## Ate1, Arginyl-tRNA--protein transferase 1 in Rattus norvegicus

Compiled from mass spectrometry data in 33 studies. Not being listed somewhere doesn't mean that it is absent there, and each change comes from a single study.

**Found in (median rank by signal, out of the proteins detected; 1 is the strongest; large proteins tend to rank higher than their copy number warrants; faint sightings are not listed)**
medial prefrontal cortex — rank 1500 of 4500 (1 study)
neurointermediate lobe of pituitary — rank 2100 of 7400 (2 studies, 1300 to 2900)
INS-1 cells — rank 1800 of 5000 (1 study)
INS-1E cells — rank 2700 of 10000 (1 study)
cardiac fibroblasts — rank 1500 of 2800 (1 study)
PC12 cells — rank 2000 of 3900 (1 study)
lung — rank 2800 of 7600 (2 studies, 2700 to 2800)
heart — rank 2500 of 5500 (4 studies, 1800 to 3400)
cultured neuronal cells — rank 2800 of 6300 (1 study)
cardiomyocytes — rank 2300 of 4200 (2 studies, 1900 to 2700)
hippocampus — rank 2900 of 6800 (4 studies, 1800 to 3600)
spermatids — rank 2300 of 4200 (1 study)
thymus — rank 2300 of 3800 (1 study)
spermatocytes — rank 2500 of 4300 (1 study)
NR8383 cells — rank 3100 of 6000 (1 study)
spinal cord — rank 3500 of 7100 (1 study)
glomerulus — rank 3300 of 6200 (1 study)
liver — rank 3000 of 5200 (2 studies, 2100 to 4000)
right atrium — rank 3200 of 5700 (1 study)
right ventricle — rank 3200 of 5300 (1 study)
left atrium — rank 3300 of 5600 (1 study)
kidney — rank 3900 of 7600 (2 studies, 3800 to 4000)
trigeminal ganglion — rank 3200 of 4800 (1 study)
nucleus accumbens — rank 3500 of 5900 (2 studies, 1900 to 5100)
left ventricle — rank 3400 of 5400 (1 study)
primitive heart tube — rank 3900 of 7100 (1 study)
heart primordium — rank 4000 of 7200 (1 study)
kidney tubules — rank 3700 of 5900 (1 study)
bone marrow mesenchymal stromal cells — rank 4200 of 7300 (1 study)
frontal cortex — rank 4100 of 6700 (1 study)
testis — rank 3800 of 5600 (1 study)

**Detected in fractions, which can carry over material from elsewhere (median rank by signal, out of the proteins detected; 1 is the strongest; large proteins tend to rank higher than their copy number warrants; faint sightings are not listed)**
INS-1E cells, cytoplasm — rank 1300 of 6800 (1 study)

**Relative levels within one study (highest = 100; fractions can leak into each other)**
fractions of INS-1E cells: cytoplasm 100, whole 35, membranes 4, nucleus 3

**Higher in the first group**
3 days of differentiation vs undifferentiated myoblasts, in membrane-enriched fraction of rat L6 myoblast cell line differentiated into myotubes: 1.3-fold (n=3)
7-day myotubes vs undifferentiated myoblasts, in membrane-enriched fraction of rat L6 myoblast cell line differentiated into myotubes: 1.4-fold (n=3)

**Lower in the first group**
angiotumoroid (tumor cells plus microvascular fragments) vs tumor cell spheroid, in angiotumoroids of primary rat breast tumor cells co-cultured with adipose-derived microvascular fragments in low-attachment culture vs spheroids of primary rat breast tumor cells grown in low-attachment culture: 1.6-fold (n=4)

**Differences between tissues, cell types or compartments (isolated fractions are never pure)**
cytoplasm vs total lysate, in Rattus norvegicus INS-1E cells: 2.2-fold higher (n=3)
membrane fraction vs total lysate, in Rattus norvegicus INS-1E cells: 11-fold lower (n=3)
nucleus vs total lysate, in Rattus norvegicus INS-1E cells: 11-fold lower (n=3)